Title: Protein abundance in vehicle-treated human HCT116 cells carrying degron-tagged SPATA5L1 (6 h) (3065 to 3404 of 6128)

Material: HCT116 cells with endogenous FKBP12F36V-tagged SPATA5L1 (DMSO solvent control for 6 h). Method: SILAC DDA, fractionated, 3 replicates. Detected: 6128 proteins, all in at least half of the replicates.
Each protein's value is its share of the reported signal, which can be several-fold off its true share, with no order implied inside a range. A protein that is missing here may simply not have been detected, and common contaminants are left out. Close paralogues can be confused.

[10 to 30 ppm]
* AAR2 [Q9Y312]
* ABI2 [Q9NYB9]
* ABT1 [Q9ULW3]
* ADGRE5 [P48960]
* ADO [Q96SZ5]
* AIF1L [Q9BQI0]
* AK6 [Q9Y3D8]
* AKAP1 [Q92667]
* ALG2 [Q9H553]
* ANAPC4 [Q9UJX5]
* ANKFY1 [Q9P2R3]
* ANKMY2 [Q8IV38]
* APOO [Q9BUR5]
* APPL1 [Q9UKG1]
* ARF6 [P62330]
* ARFGAP3 [Q9NP61]
* ARPP19 [P56211]
* ASF1B [Q9NVP2]
* ATG3 [Q9NT62]
* ATG9A [Q7Z3C6]
* ATP5MF [P56134]
* ATP6V1D [Q9Y5K8]
* ATP6V1H [Q9UI12]
* BAG5 [Q9UL15]
* BBX [Q8WY36]
* BCL2L1 [Q07817]
* BIN3 [Q9NQY0]
* BPHL [Q86WA6]
* BPNT2 [Q9NX62]
* BRCC3 [P46736]
* C11orf54 [Q9H0W9]
* C19orf25 [Q9UFG5]
* C19orf53 [Q9UNZ5]
* C1orf52 [Q8N6N3]
* C2orf49 [Q9BVC5]
* C2orf69 [Q8N8R5]
* C5orf22 [Q49AR2]
* CADM4 [Q8NFZ8]
* CALB2 [P22676]
* CAMSAP3 [Q9P1Y5]
* CAPN3 [P20807]
* CARD19 [Q96LW7]
* CARMIL2 [Q6F5E8]
* CASKIN2 [Q8WXE0]
* CASZ1 [Q86V15]
* CBL [P22681]
* CBLL1 [Q75N03]
* CBR4 [Q8N4T8]
* CCDC22 [O60826]
* CCDC59 [Q9P031]
* CCNK [O75909]
* CD276 [Q5ZPR3]
* CD33 [P20138]
* CD99 [P14209]
* CDC42BPA [Q5VT25]
* CDK5RAP1 [Q96SZ6]
* CDK7 [P50613]
* CEP290 [O15078]
* CETN2 [P41208]
* CGN [Q9P2M7]
* CHD1 [O14646]
* CHUK [O15111]
* CLEC16A [Q2KHT3]
* CMC2 [Q9NRP2]
* CNOT3 [O75175]
* CNPY3 [Q9BT09]
* COG5 [Q9UP83]
* COG6 [Q9Y2V7]
* COG7 [P83436]
* COL6A1 [P12109]
* COPS8 [Q99627]
* COQ6 [Q9Y2Z9]
* COQ8B [Q96D53]
* COX15 [Q7KZN9]
* CPSF4 [O95639]
* CRTAP [O75718]
* CRYBG1 [Q9Y4K1]
* CUSTOS [Q96C57]
* DAP [P51397]
* DAXX [Q9UER7]
* DCTN4 [Q9UJW0]
* DDX50 [Q9BQ39]
* DEF6 [Q9H4E7]
* DHRS4 [Q9BTZ2]
* DHRS7B [Q6IAN0]
* DNAJC10 [Q8IXB1]
* DNAJC19 [Q96DA6]
* DNASE2 [O00115]
* DOCK6 [Q96HP0]
* DPH5 [Q9H2P9]
* DPY19L1 [Q2PZI1]
* DUS2 [Q9NX74]
* DUSP12 [Q9UNI6]
* DUSP23 [Q9BVJ7]
* EBP [Q15125]
* ECSIT [Q9BQ95]
* EHBP1 [Q8NDI1]
* EHMT1 [Q9H9B1]
* EHMT2 [Q96KQ7]
* EIF6 [P56537]
* ELMO3 [Q96BJ8]
* EMC2 [Q15006]
* EP400 [Q96L91]
* EPN2 [O95208]
* ERCC6L [Q2NKX8]
* ERMP1 [Q7Z2K6]
* ETFDH [Q16134]
* EXOC4 [Q96A65]
* EXOC8 [Q8IYI6]
* EXOSC9 [Q06265]
* EZH2 [Q15910]
* FAF1 [Q9UNN5]
* FAM169A [Q9Y6X4]
* FAM222B [Q8WU58]
* FBXL18 [Q96ME1]
* FIGNL1 [Q6PIW4]
* FLOT1 [O75955]
* FNTA [P49354]
* FSAF1 [Q8NDD1]
* FUCA2 [Q9BTY2]
* GALM [Q96C23]
* GAN [Q9H2C0]
* GEMIN7 [Q9H840]
* GGA3 [Q9NZ52]
* GHITM [Q9H3K2]
* GID8 [Q9NWU2]
* GLMN [Q92990]
* GLTP [Q9NZD2]
* GM2A [P17900]
* GOLM1 [Q8NBJ4]
* GOLPH3 [Q9H4A6]
* GON7 [Q9BXV9]
* GPALPP1 [Q8IXQ4]
* GPATCH8 [Q9UKJ3]
* GRTP1 [Q5TC63]
* GSK3A [P49840]
* GTPBP3 [Q969Y2]
* H0YC42 Tumor protein D52
* H1-6 [P22492]
* HAGH [Q16775]
* HIF1AN [Q9NWT6]
* HMCES [Q96FZ2]
* HPF1 [Q9NWY4]
* HSP90AA4P [Q58FG1]
* IBA57 [Q5T440]
* IFITM3 [Q01628]
* INPP1 [P49441]
* INTS3 [Q68E01]
* IRS1 [P35568]
* ISCU [Q9H1K1]
* KANK2 [Q63ZY3]
* KDM2B [Q8NHM5]
* KIN [O60870]
* KTI12 [Q96EK9]
* LAMB1 [P07942]
* LAMB3 [Q13751]
* LIMS1 [P48059]
* LRRC57 [Q8N9N7]
* LYPLAL1 [Q5VWZ2]
* LZIC [Q8WZA0]
* MALT1 [Q9UDY8]
* MAPKAPK3 [Q16644]
* MARS2 [Q96GW9]
* MECP2 [P51608]
* MED15 [Q96RN5]
* MED18 [Q9BUE0]
* MED24 [F5GY88]
* MED27 [Q6P2C8]
* MED4 [Q9NPJ6]
* MED8 [Q96G25]
* MESD [Q14696]
* MET [P08581]
* METTL16 [Q86W50]
* MORC2 [Q9Y6X9]
* MPZL1 [O95297]
* MRPL32 [Q9BYC8]
* MRPL34 [Q9BQ48]
* MRPL42 [Q9Y6G3]
* MRPL55 [Q7Z7F7]
* MRPS15 [P82914]
* MRPS18C [Q9Y3D5]
* MRPS33 [Q9Y291]
* MTCH1 [Q9NZJ7]
* MTERF3 [Q96E29]
* MVB12A [Q96EY5]
* MVK [Q03426]
* MYADM [Q96S97]
* MYL3/MYL1 [P08590]
* MYO5C [Q9NQX4]
* MYO9B [Q13459]
* NAB2 [Q15742]
* NAGK [Q9UJ70]
* NAXD [Q8IW45]
* NBEAL2 [Q6ZNJ1]
* NCEH1 [Q6PIU2]
* NDUFAF1 [Q9Y375]
* NDUFAF3 [Q9BU61]
* NDUFB5 [O43674]
* NDUFB9 [Q9Y6M9]
* NELFE [P18615]
* NIT1 [Q86X76]
* NOM1 [Q5C9Z4]
* NOP9 [Q86U38]
* NPC1 [O15118]
* NQO2 [P16083]
* NSMCE1 [Q8WV22]
* NTPCR [Q9BSD7]
* NUDT9 [Q9BW91]
* NUP42 [O15504]
* ORC2 [Q13416]
* ORC3 [Q9UBD5]
* PAWR [Q96IZ0]
* PBRM1 [Q86U86]
* PDF [Q9HBH1]
* PEF1 [Q9UBV8]
* PEX12 [O00623]
* PHIP [Q8WWQ0]
* PIK3R4 [Q99570]
* PIN4 [Q9Y237]
* PKN2 [Q16513]
* PLCG2 [P16885]
* PLOD3 [O60568]
* PMVK [Q15126]
* POLD2 [P49005]
* POLR1B [Q9H9Y6]
* POLR1D [P0DPB6]
* POLR2D [O15514]
* POLR2G [P62487]
* POLR2J/POLR2J3/POLR2J2 [P52435]
* PRC1 [O43663]
* PRKAA1 [Q13131]
* PRKCD [Q05655]
* PRKD2 [Q9BZL6]
* PRNP [P04156]
* PROCR [Q9UNN8]
* PSMG3 [Q9BT73]
* PSTPIP2 [Q9H939]
* PTP4A1 [Q93096]
* PTPMT1 [Q8WUK0]
* PTPN12 [Q05209]
* PTRH1 [Q86Y79]
* PWWP2A [Q96N64]
* QRICH1 [Q2TAL8]
* RAB13 [P51153]
* RAB18 [Q9NP72]
* RABGGTA [Q92696]
* RCOR1 [Q9UKL0]
* REEP4 [Q9H6H4]
* RIN1 [Q13671]
* RINT1 [Q6NUQ1]
* RIOK1 [Q9BRS2]
* RIOK2 [Q9BVS4]
* RNF126 [Q9BV68]
* RNF214 [Q8ND24]
* RPP38 [P78345]
* RPS10/RPS10P5 [P46783]
* RPS19BP1 [Q86WX3]
* RPS6KA3 [P51812]
* RPS6KA5 [O75582]
* RPTOR [Q8N122]
* RSF1 [Q96T23]
* RTCA [O00442]
* SAP130 [Q9H0E3]
* SCAF11 [Q99590]
* SEPTIN8 [Q92599]
* SETD3 [Q86TU7]
* SFXN4 [Q6P4A7]
* SH3GLB1 [Q9Y371]
* SHC1 [P29353]
* SHOC2 [Q9UQ13]
* SIRT3 [Q9NTG7]
* SLC30A1 [Q9Y6M5]
* SLC38A10 [Q9HBR0]
* SLC44A1 [Q8WWI5]
* SLMAP [Q14BN4]
* SMAD2 [Q15796]
* SMARCA1 [P28370]
* SMC1B [Q8NDV3]
* SMYD3 [Q9H7B4]
* SNAPIN [O95295]
* SP100 [P23497]
* SPAG9 [O60271]
* SRP19 [P09132]
* STAM2 [O75886]
* STAMBP [O95630]
* STX10 [O60499]
* STX18 [Q9P2W9]
* STX5 [Q13190]
* STX8 [Q9UNK0]
* SYAP1 [Q96A49]
* SYNJ2BP-COX16 [A0A087WYV9]
* TACSTD2 [P09758]
* TAOK1 [Q7L7X3]
* TARS2 [Q9BW92]
* TATDN1 [Q6P1N9]
* TBCC [Q15814]
* THEM6 [Q8WUY1]
* TIMELESS [Q9UNS1]
* TIMM21 [Q9BVV7]
* TJP2 [Q9UDY2]
* TMED4 [Q7Z7H5]
* TMEM209 [Q96SK2]
* TOM1L2 [Q6ZVM7]
* TOR1AIP2 [Q8NFQ8]
* TPMT [P51580]
* TRIM32 [Q13049]
* TRIM65 [Q6PJ69]
* TRIP13 [Q15645]
* TRIP4 [Q15650]
* TRMT1L [Q7Z2T5]
* TRMT61A [Q96FX7]
* TSEN2 [Q8NCE0]
* TSEN34 [Q9BSV6]
* TTI2 [Q6NXR4]
* TUBGCP2 [Q9BSJ2]
* UBE2V2 [Q15819]
* UBLCP1 [Q8WVY7]
* UHRF2 [Q96PU4]
* UQCR10 [Q9UDW1]
* USP48 [Q86UV5]
* USP8 [P40818]
* UTP23 [Q9BRU9]
* UTRN [P46939]
* VAC14 [Q08AM6]
* VPS25 [Q9BRG1]
* VPS33B [Q9H267]
* VPS45 [Q9NRW7]
* WASHC2C [Q9Y4E1]
* WASHC5 [Q12768]
* WDR59 [Q6PJI9]
* WIZ [O95785]
* WTAP [Q15007]
* XPO4 [Q9C0E2]
* YRDC [Q86U90]
* ZBTB7A [O95365]
* ZC3HC1 [Q86WB0]
* ZFP36L2 [P47974]
* ZGPAT [Q8N5A5]
* ZNF830 [Q96NB3]
* ZRSR2 [Q15696]